## Delta-aminolevulinic acid dehydratase (Alad), Rattus norvegicus

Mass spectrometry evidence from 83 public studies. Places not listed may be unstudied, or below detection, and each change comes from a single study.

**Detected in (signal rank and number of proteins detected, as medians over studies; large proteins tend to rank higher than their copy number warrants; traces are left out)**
- cerebrospinal fluid — #190 of 990 (1 study)
- liver — #350 of 3000 (14 studies, middle half 270 to 460)
- ovary — #380 of 2400 (1 study)
- primary hepatocytes — #360 of 2200 (1 study)
- kidney — #630 of 4000 (6 studies, 540 to 940)
- bronchoalveolar lavage fluid — #240 of 470 (1 study)
- lung — #870 of 5100 (3 studies, 700 to 890)
- saliva — #230 of 360 (1 study)
- primitive heart tube — #1100 of 7100 (1 study)
- kidney tubules — #1100 of 5900 (1 study)
- PC12 cells — #840 of 3600 (3 studies, 770 to 1800)
- spleen — #750 of 2600 (1 study)
- prostate — #930 of 3900 (1 study)
- left ventricle — #1200 of 5400 (1 study)
- astrocytes — #980 of 3700 (1 study)
- right ventricle — #1200 of 5300 (1 study)
- testis — #960 of 3000 (4 studies, 960 to 1100)
- heart — #1000 of 3100 (12 studies, middle half 960 to 1100)
- submandibular gland — #1300 of 4700 (1 study)
- heart left ventricle — #1100 of 3400 (3 studies, 840 to 1700)
- right atrium — #1500 of 5700 (1 study)
- RCS cells — #1200 of 3400 (1 study)
- left atrium — #1500 of 5600 (1 study)
- glomerulus — #1600 of 6200 (1 study)
- cochlea — #940 of 2000 (1 study)
- heart primordium — #1800 of 7200 (1 study)
- cardiomyocytes — #1200 of 3000 (3 studies, 910 to 1700)
- cultured neuronal cells — #1700 of 6300 (1 study)
- heart ventricle — #1000 of 2100 (1 study)
- colon — #1000 of 1800 (1 study)
- muscle — #950 of 1400 (1 study)
- trigeminal ganglion — #1800 of 4800 (1 study)
- lateral septum — #1600 of 3800 (1 study)
- skeletal muscle — #1300 of 2600 (2 studies, 1100 to 1500)
- cerebellar white matter — #1900 of 4900 (1 study)
- urine — #1200 of 1900 (1 study)
- spinal cord — #2000 of 5500 (4 studies, 730 to 2600)
- INS-1 cells — #2100 of 5000 (1 study)
- INS-1E cells — #3100 of 10000 (1 study)
- cardiac fibroblasts — #1600 of 2800 (1 study)
- cerebral cortex — #2000 of 3900 (1 study)
- oligodendrocyte precursor cells — #1900 of 3400 (1 study)
- medial amygdala — #2300 of 4500 (1 study)
- brain — #1900 of 2800 (5 studies, 1600 to 2800)
- INS-1 832/13 cells — #2000 of 3200 (1 study)
- frontal cortex — #2800 of 5800 (2 studies, 2600 to 2900)
- Sertoli cells — #2500 of 4400 (1 study)
- spermatocytes — #2500 of 4300 (1 study)
- neocortex — #2100 of 3300 (1 study)
- cerebellum molecular layer — #2900 of 5100 (1 study)
- NR8383 cells — #3300 of 6000 (1 study)
- spermatids — #2900 of 4200 (1 study)
- neurointermediate lobe of pituitary — #3900 of 7400 (2 studies, 3500 to 4200)
- hippocampus — #3300 of 5200 (6 studies, 1700 to 3500)
- bone marrow mesenchymal stromal cells — #4500 of 7300 (1 study)

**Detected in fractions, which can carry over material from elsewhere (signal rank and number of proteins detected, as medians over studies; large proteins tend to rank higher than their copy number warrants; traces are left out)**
- liver, microsomes — #360 of 5400 (1 study)
- juxtamedullary renal cortex, depleted of abundant proteins — #210 of 1500 (1 study)
- outer renal cortex, depleted of abundant proteins — #220 of 1500 (1 study)
- primary hepatocytes, culture medium — #160 of 720 (1 study)
- INS-1E cells, cytoplasm — #1300 of 6800 (1 study)

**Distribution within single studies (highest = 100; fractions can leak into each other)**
- liver 100, kidney 36, spleen 19, lung 16, down to brain 5
- kidney 100, lung 50, testis 39, skeletal muscle 23
- liver 100, kidney 56, testis 33, brain 14
- fractions of INS-1E cells: cytoplasm 100, whole 31, nucleus 2, membranes 1

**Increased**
- rat primary oligodendrocyte precursor cells differentiated into oligodendrocytes in culture for 72 h after siRNA electroporation; Fbxw7 siRNA knockdown vs non-targeting control siRNA: 1.5-fold (n=5)

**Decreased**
- colonic epithelial cells isolated from male Wistar Munich rats; bile acid diet (1% w/w, 10 days) vs control diet: 1.4-fold (n=5)
- rat RCS chondrosarcoma cells; Torin1 vs untreated, Tex264 knockout: 2.2-fold (n=4)

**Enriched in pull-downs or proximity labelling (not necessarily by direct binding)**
- anti-AKAP2 immunoprecipitations from primary rat cardiac fibroblasts; AKAP2 immunoprecipitation vs control IgG: quantified only in AKAP2 IP (n=3)

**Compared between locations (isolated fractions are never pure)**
- Rattus norvegicus; brain vs liver: 6.5-fold lower (n=3)
- Rattus norvegicus; cardiac fibroblasts vs cardiomyocytes: 2.1-fold lower (n=3)
- femoral bone tissue of rats; defect callus with scaffold vs contralateral bone, non-diabetic rats, 21 days: 1.9-fold lower (n=4)
- femoral bone tissue of rats; defect callus with scaffold vs contralateral bone, diabetic rats, 21 days: 2.2-fold lower (n=4)
- Rattus norvegicus INS-1E cells; cytoplasm vs total lysate: 2.5-fold higher (n=3)
- Rattus norvegicus INS-1E cells; membrane fraction vs total lysate: 29-fold lower (n=3)
- Rattus norvegicus INS-1E cells; nucleus vs total lysate: 14-fold lower (n=3)
- Rattus norvegicus; kidney vs lung: 2.4-fold higher (n=8, technical repeats)
- Rattus norvegicus; kidney vs liver: 1.8-fold lower (n=3)
- heart tissue of rats; left atrium vs left ventricle: 1.7-fold lower (n=3)
- Rattus norvegicus; liver vs brain: 20-fold higher (n=8, technical repeats)
- Rattus norvegicus; lung vs kidney: 2.1-fold lower (n=4)
- Rattus norvegicus; skeletal muscle vs liver, both fresh frozen: 8.4-fold lower (n=4)
- heart tissue of rats; right atrium vs right ventricle: 1.6-fold lower (n=3)
- Rattus norvegicus; leg muscle vs kidney: 3.9-fold lower (n=4)
- Rattus norvegicus; testis vs liver, both fresh frozen: 5.6-fold lower (n=4)
- Rattus norvegicus; testis vs kidney: 2.5-fold lower (n=4)
- Rattus norvegicus; testis vs liver: 2.8-fold lower (n=3)